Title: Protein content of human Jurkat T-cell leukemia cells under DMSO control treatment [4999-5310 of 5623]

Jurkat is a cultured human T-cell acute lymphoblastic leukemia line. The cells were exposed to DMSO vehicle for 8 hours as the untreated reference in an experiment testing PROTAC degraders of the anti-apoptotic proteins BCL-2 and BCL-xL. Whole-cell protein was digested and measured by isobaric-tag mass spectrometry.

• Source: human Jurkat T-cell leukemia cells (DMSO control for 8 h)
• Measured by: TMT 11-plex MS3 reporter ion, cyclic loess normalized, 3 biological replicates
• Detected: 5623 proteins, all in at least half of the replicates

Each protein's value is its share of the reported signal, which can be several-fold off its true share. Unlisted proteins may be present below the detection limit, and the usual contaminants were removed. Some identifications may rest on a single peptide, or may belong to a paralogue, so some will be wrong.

STK3 (Serine/threonine-protein kinase 3) [Q13188]: 1.8 ppm; MRPL23 (Large ribosomal subunit protein uL23m) [Q16540]: 1.8 ppm; THG1L (Probable tRNA(His) guanylyltransferase) [Q9NWX6]: 1.8 ppm; NOMO1 (BOS complex subunit NOMO1) [Q15155]: 1.8 ppm; TNFRSF8 (Tumor necrosis factor receptor superfamily member 8) [P28908]: 1.8 ppm; DCP1B (mRNA-decapping enzyme 1B) [Q8IZD4]: 1.8 ppm; MYADM (Myeloid-associated differentiation marker) [Q96S97]: 1.8 ppm; TRIM14 (Tripartite motif-containing protein 14) [Q14142]: 1.8 ppm; ITM2B (Integral membrane protein 2B) [Q9Y287]: 1.8 ppm; RNF123 (E3 ubiquitin-protein ligase RNF123) [Q5XPI4]: 1.8 ppm; GPS2 (G protein pathway suppressor 2) [Q13227]: 1.7 ppm; NIBAN2 (Protein Niban 2) [Q96TA1]: 1.7 ppm; PBXIP1 (Pre-B-cell leukemia transcription factor-interacting protein 1) [Q96AQ6]: 1.7 ppm; CYB561D2 (Transmembrane reductase CYB561D2) [O14569]: 1.7 ppm; SLC41A3 (Solute carrier family 41 member 3) [Q96GZ6]: 1.7 ppm; TRMT10A (tRNA methyltransferase 10 homolog A) [Q8TBZ6]: 1.7 ppm; MRPS21 (Small ribosomal subunit protein bS21m) [P82921]: 1.7 ppm; KIF21B (Kinesin-like protein KIF21B) [O75037]: 1.7 ppm.
HS6ST1 (Heparan-sulfate 6-O-sulfotransferase 1) [O60243]: 1.7 ppm; PPDPF (Pancreatic progenitor cell differentiation and proliferation factor) [Q9H3Y8]: 1.7 ppm; SLC35A3 (UDP-N-acetylglucosamine transporter) [Q9Y2D2]: 1.7 ppm; SMARCA2 (SWI/SNF-related matrix-associated actin-dependent regulator of chromatin subfamily A member 2) [P51531]: 1.7 ppm; NUDT11/NUDT10 (Diphosphoinositol polyphosphate phosphohydrolase 3-beta) [Q96G61]: 1.7 ppm; EMC4 (ER membrane protein complex subunit 4) [Q5J8M3]: 1.7 ppm; TRIO (Triple functional domain protein) [O75962]: 1.7 ppm; MANBA (Beta-mannosidase) [O00462]: 1.7 ppm; RIC8B (Chaperone Ric-8B) [Q9NVN3]: 1.7 ppm; PIP4K2B (Phosphatidylinositol 5-phosphate 4-kinase type-2 beta) [P78356]: 1.7 ppm; HSP90AA4P (Putative heat shock protein HSP 90-alpha A4) [Q58FG1]: 1.7 ppm; MYRFL (Myelin regulatory factor-like protein) [Q96LU7]: 1.7 ppm; KRIT1 (Krev interaction trapped protein 1) [O00522]: 1.6 ppm; RBM45 (RNA-binding protein 45) [Q8IUH3]: 1.6 ppm; WIPF1 (WAS/WASL-interacting protein family member 1) [O43516]: 1.6 ppm; ARHGAP9 (Rho GTPase-activating protein 9) [Q9BRR9]: 1.6 ppm; CCNC (Cyclin-C) [P24863]: 1.6 ppm; MT-ND1 (NADH-ubiquinone oxidoreductase chain 1) [P03886]: 1.6 ppm.
TRUB2 (Pseudouridylate synthase TRUB2, mitochondrial) [O95900]: 1.6 ppm; DST (Dystonin) [Q03001]: 1.6 ppm; CNPY3 (Protein canopy homolog 3) [Q9BT09]: 1.6 ppm; ARHGAP5 (Rho GTPase-activating protein 5) [Q13017]: 1.6 ppm; UBR3 (E3 ubiquitin-protein ligase UBR3) [Q6ZT12]: 1.6 ppm; MKRN1 (E3 ubiquitin-protein ligase makorin-1) [Q9UHC7]: 1.6 ppm; SLC25A33 (Solute carrier family 25 member 33) [Q9BSK2]: 1.6 ppm; BPHL (Serine hydrolase BPHL) [Q86WA6]: 1.6 ppm; ANXA3 (Annexin A3) [P12429]: 1.6 ppm; PHF2 (Lysine-specific demethylase PHF2) [O75151]: 1.6 ppm; BRD3 (Bromodomain-containing protein 3) [Q15059]: 1.6 ppm; STMN3 (Stathmin-3) [Q9NZ72]: 1.6 ppm; PHKA2 (Phosphorylase b kinase regulatory subunit alpha, liver isoform) [P46019]: 1.6 ppm; NUS1 (Dehydrodolichyl diphosphate synthase complex subunit NUS1) [Q96E22]: 1.6 ppm; ARMCX3 (Armadillo repeat-containing X-linked protein 3) [Q9UH62]: 1.6 ppm; C12orf57 (Protein C10) [Q99622]: 1.6 ppm; USP37 (Ubiquitin carboxyl-terminal hydrolase 37) [Q86T82]: 1.6 ppm; EEPD1 (Endonuclease/exonuclease/phosphatase family domain-containing protein 1) [Q7L9B9]: 1.6 ppm.
EYA3 (Protein phosphatase EYA3) [Q99504]: 1.6 ppm; LHPP (Phospholysine phosphohistidine inorganic pyrophosphate phosphatase) [Q9H008]: 1.6 ppm; DPCD (Protein DPCD) [Q9BVM2]: 1.6 ppm; AGPAT1 (1-acyl-sn-glycerol-3-phosphate acyltransferase alpha) [Q99943]: 1.6 ppm; DHX35 (Probable ATP-dependent RNA helicase DHX35) [Q9H5Z1]: 1.6 ppm; LRR1 (Leucine-rich repeat protein 1) [Q96L50]: 1.6 ppm; PI4KA (Phosphatidylinositol 4-kinase alpha) [P42356]: 1.6 ppm; ARL5A/ARL5B (ADP-ribosylation factor-like protein 5A) [Q9Y689]: 1.6 ppm; MKNK1 (MAP kinase-interacting serine/threonine-protein kinase 1) [Q9BUB5]: 1.6 ppm; SKA2 (Spindle and kinetochore-associated protein 2) [Q8WVK7]: 1.5 ppm; ARL15 (ADP-ribosylation factor-like protein 15) [Q9NXU5]: 1.5 ppm; GAN (Gigaxonin) [Q9H2C0]: 1.5 ppm; PLEKHF2 (Pleckstrin homology domain-containing family F member 2) [Q9H8W4]: 1.5 ppm; CNOT8 (CCR4-NOT transcription complex subunit 8) [Q9UFF9]: 1.5 ppm; UCKL1 (Uridine-cytidine kinase-like 1) [Q9NWZ5]: 1.5 ppm; TPGS1 (Tubulin polyglutamylase complex subunit 1) [Q6ZTW0]: 1.5 ppm; VLDLR (Very low-density lipoprotein receptor) [P98155]: 1.5 ppm; METTL26 (Methyltransferase-like 26) [Q96S19]: 1.5 ppm.
ERCC3 (General transcription and DNA repair factor IIH helicase/translocase subunit XPB) [P19447]: 1.5 ppm; MLST8 (Target of rapamycin complex subunit LST8) [Q9BVC4]: 1.5 ppm; GBP1 (Guanylate-binding protein 1) [P32455]: 1.5 ppm; ZNF830 (Zinc finger protein 830) [Q96NB3]: 1.5 ppm; WDR59 (GATOR2 complex protein WDR59) [Q6PJI9]: 1.5 ppm; SLC27A1 (Long-chain fatty acid transport protein 1) [Q6PCB7]: 1.5 ppm; TUT7 (Terminal uridylyltransferase 7) [Q5VYS8]: 1.5 ppm; AMFR (E3 ubiquitin-protein ligase AMFR) [Q9UKV5]: 1.5 ppm; BARGIN (Bargin) [Q6ZT62]: 1.5 ppm; CBLL1 (E3 ubiquitin-protein ligase Hakai) [Q75N03]: 1.5 ppm; ATAD2B (ATPase family AAA domain-containing protein 2B) [Q9ULI0]: 1.5 ppm; RANBP10 (Ran-binding protein 10) [Q6VN20]: 1.5 ppm; MRPL54 (Large ribosomal subunit protein mL54) [Q6P161]: 1.5 ppm; MALT1 (Mucosa-associated lymphoid tissue lymphoma translocation protein 1) [Q9UDY8]: 1.5 ppm; UBP1 (Upstream-binding protein 1) [Q9NZI7]: 1.5 ppm; GDPD1 (Lysophospholipase D GDPD1) [Q8N9F7]: 1.5 ppm; PANX1 (Pannexin-1) [Q96RD7]: 1.5 ppm; MUS81 (Structure-specific endonuclease subunit MUS81) [Q96NY9]: 1.5 ppm.
DNAAF10 (Dynein axonemal assembly factor 10) [Q96MX6]: 1.5 ppm; NXN (Nucleoredoxin) [Q6DKJ4]: 1.5 ppm; FOXJ2 (Forkhead box protein J2) [Q9P0K8]: 1.5 ppm; ZNF592 (Zinc finger protein 592) [Q92610]: 1.5 ppm; CBR1 (Carbonyl reductase [NADPH] 1) [P16152]: 1.5 ppm; MRPS14 (Small ribosomal subunit protein uS14m) [O60783]: 1.5 ppm; TAPT1 (Transmembrane anterior posterior transformation protein 1 homolog) [Q6NXT6]: 1.5 ppm; FMC1 (Protein FMC1 homolog) [Q96HJ9]: 1.5 ppm; MGME1 (Mitochondrial genome maintenance exonuclease 1) [Q9BQP7]: 1.5 ppm; RFX5 (DNA-binding protein RFX5) [P48382]: 1.5 ppm; MAML1 (Mastermind-like protein 1) [Q92585]: 1.5 ppm; TBC1D10C (Carabin) [Q8IV04]: 1.5 ppm; ALG10B/ALG10 (Dol-P-Glc:Glc(2)Man(9)GlcNAc(2)-PP-Dol alpha-1,2-glucosyltransferase) [Q5I7T1]: 1.5 ppm; HVCN1 (Voltage-gated hydrogen channel 1) [Q96D96]: 1.5 ppm; UCK1 (Uridine-cytidine kinase 1) [Q9HA47]: 1.5 ppm; ARB2A (Cotranscriptional regulator ARB2A) [Q8WUF8]: 1.4 ppm; SLC7A6 (Y+L amino acid transporter 2) [Q92536]: 1.4 ppm; CAMSAP2 (Calmodulin-regulated spectrin-associated protein 2) [Q08AD1]: 1.4 ppm.
ARHGAP23/ARHGAP21 (Rho GTPase-activating protein 23) [Q9P227]: 1.4 ppm; ITGA5 (Integrin alpha-5) [P08648]: 1.4 ppm; TICRR (Treslin) [Q7Z2Z1]: 1.4 ppm; MAP3K2 (Mitogen-activated protein kinase kinase kinase 2) [Q9Y2U5]: 1.4 ppm; TFDP2 (Transcription factor Dp-2) [Q14188]: 1.4 ppm; MORC2 (ATPase MORC2) [Q9Y6X9]: 1.4 ppm; SP4 (Transcription factor Sp4) [Q02446]: 1.4 ppm; VAMP3 (Vesicle-associated membrane protein 3) [Q15836]: 1.4 ppm; TMUB1 (Transmembrane and ubiquitin-like domain-containing protein 1) [Q9BVT8]: 1.4 ppm; RAD17 (Cell cycle checkpoint protein RAD17) [O75943]: 1.4 ppm; TRAM2 (Translocating chain-associated membrane protein 2) [Q15035]: 1.4 ppm; MPP2 (MAGUK p55 subfamily member 2) [Q14168]: 1.4 ppm; POLR2M (DNA-directed RNA polymerase II subunit GRINL1A) [P0CAP2]: 1.4 ppm; MASTL/MAST3/MAST1/… (Serine/threonine-protein kinase greatwall) [Q96GX5]: 1.4 ppm; METTL14 (N(6)-adenosine-methyltransferase non-catalytic subunit METTL14) [Q9HCE5]: 1.4 ppm; MAP3K20 (Mitogen-activated protein kinase kinase kinase 20) [Q9NYL2]: 1.4 ppm; C9orf40 (Uncharacterized protein C9orf40) [Q8IXQ3]: 1.4 ppm; DPH1 (2-(3-amino-3-carboxypropyl)histidine synthase subunit 1) [Q9BZG8]: 1.4 ppm.
SNRNP35 (U11/U12 small nuclear ribonucleoprotein 35 kDa protein) [Q16560]: 1.4 ppm; WDCP (WD repeat and coiled-coil-containing protein) [Q9H6R7]: 1.4 ppm; MIS18BP1 (Mis18-binding protein 1) [Q6P0N0]: 1.4 ppm; RNF25 (E3 ubiquitin-protein ligase RNF25) [Q96BH1]: 1.4 ppm; HS2ST1 (Heparan sulfate 2-O-sulfotransferase 1) [Q7LGA3]: 1.4 ppm; YES1/FYN (Tyrosine-protein kinase Yes) [P07947]: 1.4 ppm; TASOR2 (Protein TASOR 2) [Q5VWN6]: 1.4 ppm; PSD4 (PH and SEC7 domain-containing protein 4) [Q8NDX1]: 1.4 ppm; IRF3 (Interferon regulatory factor 3) [Q14653]: 1.4 ppm; POC5 (Centrosomal protein POC5) [Q8NA72]: 1.4 ppm; TMOD2 (Tropomodulin-2) [Q9NZR1]: 1.4 ppm; POLR3K (DNA-directed RNA polymerase III subunit RPC10) [Q9Y2Y1]: 1.4 ppm; GPAT4 (Glycerol-3-phosphate acyltransferase 4) [Q86UL3]: 1.4 ppm; STAT2 (Signal transducer and activator of transcription 2) [P52630]: 1.4 ppm; MMS22L (Protein MMS22-like) [Q6ZRQ5]: 1.3 ppm; CHML (Rab proteins geranylgeranyltransferase component A 2) [P26374]: 1.3 ppm; POLR3H (DNA-directed RNA polymerase III subunit RPC8) [Q9Y535]: 1.3 ppm; FAM111B (Serine protease FAM111B) [Q6SJ93]: 1.3 ppm.
FBXO3 (F-box only protein 3) [Q9UK99]: 1.3 ppm; ZDHHC6 (Palmitoyltransferase ZDHHC6) [Q9H6R6]: 1.3 ppm; COMMD6 (COMM domain-containing protein 6) [Q7Z4G1]: 1.3 ppm; HMG20B (SWI/SNF-related matrix-associated actin-dependent regulator of chromatin subfamily E member 1-related) [Q9P0W2]: 1.3 ppm; HAUS8 (HAUS augmin-like complex subunit 8) [Q9BT25]: 1.3 ppm; STX16 (Syntaxin-16) [O14662]: 1.3 ppm; CDK17 (Cyclin-dependent kinase 17) [Q00537]: 1.3 ppm; STRIP1/STRIP2 (Striatin-interacting protein 1) [Q5VSL9]: 1.3 ppm; PRMT9 (Protein arginine N-methyltransferase 9) [Q6P2P2]: 1.3 ppm; AGO1 (Protein argonaute-1) [Q9UL18]: 1.3 ppm; ELP5 (Elongator complex protein 5) [Q8TE02]: 1.3 ppm; UBTD2 (Ubiquitin domain-containing protein 2) [Q8WUN7]: 1.3 ppm; GIMAP6 (GTPase IMAP family member 6) [Q6P9H5]: 1.3 ppm; TYK2 (Non-receptor tyrosine-protein kinase TYK2) [P29597]: 1.3 ppm; PIGO (GPI ethanolamine phosphate transferase 3, catalytic subunit) [Q8TEQ8]: 1.3 ppm; SESN2 (Sestrin-2) [P58004]: 1.3 ppm; CFAP97 (Cilia- and flagella-associated protein 97) [Q9P2B7]: 1.3 ppm; MBTD1 (MBT domain-containing protein 1) [Q05BQ5]: 1.3 ppm.
XPR1 (Solute carrier family 53 member 1) [Q9UBH6]: 1.3 ppm; GPAM (Glycerol-3-phosphate acyltransferase 1, mitochondrial) [Q9HCL2]: 1.3 ppm; C6orf89 (Bombesin receptor-activated protein C6orf89) [Q6UWU4]: 1.3 ppm; DCAF5 (DDB1- and CUL4-associated factor 5) [Q96JK2]: 1.3 ppm; NUMBL (Numb-like protein) [Q9Y6R0]: 1.3 ppm; MIB1 (E3 ubiquitin-protein ligase MIB1) [Q86YT6]: 1.3 ppm; MIDEAS (Mitotic deacetylase-associated SANT domain protein) [Q6PJG2]: 1.3 ppm; ZNF281 (Zinc finger protein 281) [Q9Y2X9]: 1.2 ppm; AP5M1 (AP-5 complex subunit mu-1) [Q9H0R1]: 1.2 ppm; THTPA (Thiamine-triphosphatase) [Q9BU02]: 1.2 ppm; RAB9A (Ras-related protein Rab-9A) [P51151]: 1.2 ppm; DCAF10 (DDB1- and CUL4-associated factor 10) [Q5QP82]: 1.2 ppm; PARP10 (Protein mono-ADP-ribosyltransferase PARP10) [Q53GL7]: 1.2 ppm; CLCC1 (Chloride channel CLIC-like protein 1) [Q96S66]: 1.2 ppm; SLC39A10 (Zinc transporter ZIP10) [Q9ULF5]: 1.2 ppm; TOR3A (Torsin-3A) [Q9H497]: 1.2 ppm; SLC4A1 (Band 3 anion transport protein) [P02730]: 1.2 ppm; TAOK2 (Serine/threonine-protein kinase TAO2) [Q9UL54]: 1.2 ppm.
FOXO3B/ZNF286B (Forkhead box protein O3B) [A0A2Z4LIS9]: 1.2 ppm; TCF25 (Ribosome quality control complex subunit TCF25) [Q9BQ70]: 1.2 ppm; UNC119 (Protein unc-119 homolog A) [Q13432]: 1.2 ppm; SEPSECS (O-phosphoseryl-tRNA(Sec) selenium transferase) [Q9HD40]: 1.2 ppm; ZBTB21 (Zinc finger and BTB domain-containing protein 21) [Q9ULJ3]: 1.2 ppm; FGFR1OP2 (FGFR1 oncogene partner 2) [Q9NVK5]: 1.2 ppm; CRELD2 (Protein disulfide isomerase CRELD2) [Q6UXH1]: 1.2 ppm; BNIP2 (BCL2/adenovirus E1B 19 kDa protein-interacting protein 2) [Q12982]: 1.2 ppm; TSEN54 (tRNA-splicing endonuclease subunit Sen54) [Q7Z6J9]: 1.2 ppm; TFAP4 (Transcription factor AP-4) [Q01664]: 1.2 ppm; GPT2 (Alanine aminotransferase 2) [Q8TD30]: 1.2 ppm; RTP3 (Receptor-transporting protein 3) [Q9BQQ7]: 1.2 ppm; MARK2 (Serine/threonine-protein kinase MARK2) [Q7KZI7]: 1.2 ppm; TMED3 (Transmembrane emp24 domain-containing protein 3) [Q9Y3Q3]: 1.2 ppm; DHRS2 (Dehydrogenase/reductase SDR family member 2, mitochondrial) [Q13268]: 1.2 ppm; TMEM120A (Transmembrane protein 120A) [Q9BXJ8]: 1.2 ppm; CNST (Consortin) [Q6PJW8]: 1.2 ppm; QPCTL (Glutaminyl-peptide cyclotransferase-like protein) [Q9NXS2]: 1.2 ppm.
ARL13B (ADP-ribosylation factor-like protein 13B) [Q3SXY8]: 1.2 ppm; SMTN (Smoothelin) [P53814]: 1.2 ppm; SAPCD2 (Suppressor APC domain-containing protein 2) [Q86UD0]: 1.2 ppm; TJAP1 (Tight junction-associated protein 1) [Q5JTD0]: 1.2 ppm; PTTG1/PTTG2/PTTG3P (Securin) [O95997]: 1.2 ppm; DPP7 (Dipeptidyl peptidase 2) [Q9UHL4]: 1.2 ppm; NSL1 (Kinetochore-associated protein NSL1 homolog) [Q96IY1]: 1.2 ppm; LIX1L (LIX1-like protein) [Q8IVB5]: 1.2 ppm; MAD2L1BP (MAD2L1-binding protein) [Q15013]: 1.1 ppm; SDF4 (45 kDa calcium-binding protein) [Q9BRK5]: 1.1 ppm; UBE2Z (Ubiquitin-conjugating enzyme E2 Z) [Q9H832]: 1.1 ppm; USF1/USF2 (Upstream stimulatory factor 1) [P22415]: 1.1 ppm; PPM1H (Protein phosphatase 1H) [Q9ULR3]: 1.1 ppm; TMEM18 (Transmembrane protein 18) [Q96B42]: 1.1 ppm; ECE1 (Endothelin-converting enzyme 1) [P42892]: 1.1 ppm; AKAP10 (A-kinase anchor protein 10, mitochondrial) [O43572]: 1.1 ppm; MXRA7 (Matrix-remodeling-associated protein 7) [P84157]: 1.1 ppm; MICALL1 (MICAL-like protein 1) [Q8N3F8]: 1.1 ppm.
ANAPC4 (Anaphase-promoting complex subunit 4) [Q9UJX5]: 1.1 ppm; SRD5A3 (Polyprenal reductase) [Q9H8P0]: 1.1 ppm; MTMR1 (Phosphatidylinositol-3-phosphate phosphatase MTMR1) [Q13613]: 1.1 ppm; ID1 (DNA-binding protein inhibitor ID-1) [P41134]: 1.1 ppm; ABLIM1 (Actin-binding LIM protein 1) [O14639]: 1.1 ppm; LIN9 (Protein lin-9 homolog) [Q5TKA1]: 1.1 ppm; SPINDOC (Spindlin interactor and repressor of chromatin-binding protein) [Q9BUA3]: 1.1 ppm; ZFP36L2 (mRNA decay activator protein ZFP36L2) [P47974]: 1.1 ppm; RAB24 (Ras-related protein Rab-24) [Q969Q5]: 1.1 ppm; NHERF2 (Na(+)/H(+) exchange regulatory cofactor NHE-RF2) [Q15599]: 1.1 ppm; TAF1B (TATA box-binding protein-associated factor RNA polymerase I subunit B) [Q53T94]: 1.1 ppm; IGLL5 (Immunoglobulin lambda-like polypeptide 5) [B9A064]: 1.1 ppm; PLSCR1 (Phospholipid scramblase 1) [O15162]: 1.1 ppm; FAM120C (Constitutive coactivator of PPAR-gamma-like protein 2) [Q9NX05]: 1.1 ppm; LCMT2 (tRNA wybutosine-synthesizing protein 4) [O60294]: 1.1 ppm; SLC44A1 (Choline transporter-like protein 1) [Q8WWI5]: 1.1 ppm; EEF2K (Eukaryotic elongation factor 2 kinase) [O00418]: 1.1 ppm; EXD2 (Exonuclease 3'-5' domain-containing protein 2) [Q9NVH0]: 1.1 ppm.
FASTKD1 (FAST kinase domain-containing protein 1, mitochondrial) [Q53R41]: 1.1 ppm; C11orf54 (Ester hydrolase C11orf54) [Q9H0W9]: 1.1 ppm; MANBAL (Protein MANBAL) [Q9NQG1]: 1.1 ppm; NSMAF (Protein FAN) [Q92636]: 1.1 ppm; METTL9 (Protein-L-histidine N-pros-methyltransferase) [Q9H1A3]: 1.1 ppm; ATAT1 (Alpha-tubulin N-acetyltransferase 1) [Q5SQI0]: 1.1 ppm; INTS2 (Integrator complex subunit 2) [Q9H0H0]: 1.1 ppm; NFYA (Nuclear transcription factor Y subunit alpha) [P23511]: 1.1 ppm; RPAP2 (Putative RNA polymerase II subunit B1 CTD phosphatase RPAP2) [Q8IXW5]: 1.1 ppm; TOR2A (Torsin-2A) [Q5JU69]: 1.1 ppm; POLGARF (POLG alternative reading frame) [A0A3B3IS91]: 1.1 ppm; GEMIN2 (Gem-associated protein 2) [O14893]: 1 ppm; SOX4 (Transcription factor SOX-4) [Q06945]: 1 ppm; ITM2C (Integral membrane protein 2C) [Q9NQX7]: 1 ppm; POGLUT2 (Protein O-glucosyltransferase 2) [Q6UW63]: 1 ppm; NR2F2/NR2F1 (COUP transcription factor 2) [P24468]: 1 ppm; GRAMD1A (Protein Aster-A) [Q96CP6]: 1 ppm; LPGAT1 (Acyl-CoA:lysophosphatidylglycerol acyltransferase 1) [Q92604]: 1 ppm.
GALT (Galactose-1-phosphate uridylyltransferase) [P07902]: 1 ppm; ABCB8 (Mitochondrial potassium channel ATP-binding subunit) [Q9NUT2]: 1 ppm; C2orf69 (Mitochondrial protein C2orf69) [Q8N8R5]: 1 ppm; ZBTB40 (Zinc finger and BTB domain-containing protein 40) [Q9NUA8]: 1 ppm; TSPYL4 (Testis-specific Y-encoded-like protein 4) [Q9UJ04]: 1 ppm; DNAL1 (Dynein axonemal light chain 1) [Q4LDG9]: 1 ppm; ZNF787 (Zinc finger protein 787) [Q6DD87]: 1 ppm; GPR180 (Integral membrane protein GPR180) [Q86V85]: 1 ppm; CABIN1 (Calcineurin-binding protein cabin-1) [Q9Y6J0]: 1 ppm; CHI3L2 (Chitinase-3-like protein 2) [Q15782]: 1 ppm; SENP7 (Sentrin-specific protease 7) [Q9BQF6]: 1 ppm; WDR24 (GATOR2 complex protein WDR24) [Q96S15]: 1 ppm; COX18 (Cytochrome c oxidase assembly protein COX18, mitochondrial) [Q8N8Q8]: 1 ppm; EIF2B3 (Translation initiation factor eIF2B subunit gamma) [Q9NR50]: 1 ppm; ABAT (4-aminobutyrate aminotransferase, mitochondrial) [P80404]: 1 ppm; RABAC1 (Prenylated Rab acceptor protein 1) [Q9UI14]: 1 ppm; RCHY1 (RING finger and CHY zinc finger domain-containing protein 1) [Q96PM5]: 1 ppm; HSCB (Iron-sulfur cluster co-chaperone protein HscB) [Q8IWL3]: 1 ppm.
SREBF2 (Sterol regulatory element-binding protein 2) [Q12772]: 0.99 ppm; PAG1 (Phosphoprotein associated with glycosphingolipid-enriched microdomains 1) [Q9NWQ8]: 0.99 ppm; RFXAP (Regulatory factor X-associated protein) [O00287]: 0.99 ppm; MICAL3 ([F-actin]-monooxygenase MICAL3) [Q7RTP6]: 0.99 ppm; CDPF1 (Cysteine-rich DPF motif domain-containing protein 1) [Q6NVV7]: 0.99 ppm; SPACA9 (Sperm acrosome-associated protein 9) [Q96E40]: 0.99 ppm; TM9SF1 (Transmembrane 9 superfamily member 1) [O15321]: 0.98 ppm; TTYH3 (Protein tweety homolog 3) [Q9C0H2]: 0.98 ppm; PHF23 (PHD finger protein 23) [Q9BUL5]: 0.98 ppm; POLE2 (DNA polymerase epsilon subunit 2) [P56282]: 0.98 ppm; TRAC (T cell receptor alpha chain constant) [P01848]: 0.98 ppm; MED25 (Mediator of RNA polymerase II transcription subunit 25) [Q71SY5]: 0.97 ppm; DGCR8 (Microprocessor complex subunit DGCR8) [Q8WYQ5]: 0.97 ppm; COX16 (Cytochrome c oxidase assembly protein COX16 homolog, mitochondrial) [Q9P0S2]: 0.97 ppm; RNASET2 (Ribonuclease T2) [O00584]: 0.96 ppm; MCCC1 (Methylcrotonoyl-CoA carboxylase subunit alpha, mitochondrial) [Q96RQ3]: 0.96 ppm; ALKBH7 (Alpha-ketoglutarate-dependent dioxygenase alkB homolog 7, mitochondrial) [Q9BT30]: 0.96 ppm; VHL (von Hippel-Lindau disease tumor suppressor) [P40337]: 0.96 ppm.
ATG7 (Ubiquitin-like modifier-activating enzyme ATG7) [O95352]: 0.96 ppm; MAPT (Microtubule-associated protein tau) [P10636]: 0.96 ppm; GIMAP2 (GTPase IMAP family member 2) [Q9UG22]: 0.96 ppm; MAPKBP1 (Mitogen-activated protein kinase-binding protein 1) [O60336]: 0.95 ppm; POMGNT2 (Protein O-linked-mannose beta-1,4-N-acetylglucosaminyltransferase 2) [Q8NAT1]: 0.95 ppm; PDLIM2 (PDZ and LIM domain protein 2) [Q96JY6]: 0.95 ppm; CLEC11A (C-type lectin domain family 11 member A) [Q9Y240]: 0.95 ppm; TCF20 (Transcription factor 20) [Q9UGU0]: 0.95 ppm; SLC12A7 (Solute carrier family 12 member 7) [Q9Y666]: 0.94 ppm; GHITM (Growth hormone-inducible transmembrane protein) [Q9H3K2]: 0.94 ppm; CAMSAP3 (Calmodulin-regulated spectrin-associated protein 3) [Q9P1Y5]: 0.94 ppm; WIZ (Protein Wiz) [O95785]: 0.94 ppm; BSDC1 (BSD domain-containing protein 1) [Q9NW68]: 0.93 ppm; NPRL3 (GATOR1 complex protein NPRL3) [Q12980]: 0.93 ppm; PROSER2 (Proline and serine-rich protein 2) [Q86WR7]: 0.93 ppm; EI24 (Etoposide-induced protein 2.4 homolog) [O14681]: 0.92 ppm; UVRAG (UV radiation resistance-associated gene protein) [Q9P2Y5]: 0.92 ppm; MFSD10 (Major facilitator superfamily domain-containing protein 10) [Q14728]: 0.92 ppm.
FBLN2 (Fibulin-2) [P98095]: 0.92 ppm; CDIPT (CDP-diacylglycerol--inositol 3-phosphatidyltransferase) [O14735]: 0.92 ppm; PRKAR2B (cAMP-dependent protein kinase type II-beta regulatory subunit) [P31323]: 0.92 ppm; KANSL2 (KAT8 regulatory NSL complex subunit 2) [Q9H9L4]: 0.9 ppm; NAT1 (Arylamine N-acetyltransferase 1) [P18440]: 0.9 ppm; IKBKE (Inhibitor of nuclear factor kappa-B kinase subunit epsilon) [Q14164]: 0.89 ppm.